**Glycine max LOC100812332 – cysteine--tRNA ligase**

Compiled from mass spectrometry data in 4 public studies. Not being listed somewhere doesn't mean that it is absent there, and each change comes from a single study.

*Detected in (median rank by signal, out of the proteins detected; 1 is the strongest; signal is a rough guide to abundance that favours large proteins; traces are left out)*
root | no. 910 of 5500 (1 study)
radicle | no. 1300 of 3100 (1 study)
alternative protein food | no. 2100 of 4300 (1 study)
leaf | no. 4500 of 7200 (1 study)